**MMP0721 Ferredoxin, Methanococcus maripaludis**

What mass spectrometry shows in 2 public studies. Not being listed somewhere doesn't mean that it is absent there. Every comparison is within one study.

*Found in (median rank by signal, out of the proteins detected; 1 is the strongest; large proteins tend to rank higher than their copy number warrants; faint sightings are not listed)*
cultured cells [rank 560 of 1200 (2 studies, 450 to 670)]
cultured cells (Methanococcus maripaludis with Desulfovibrio vulgaris) [rank 1600 of 3000 (1 study)]

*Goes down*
HR2 coculture sample 300 vs ancestral coculture [syntrophic coculture of Methanococcus maripaludis and Desulfovibrio vulgaris]: 4.5× (n=5)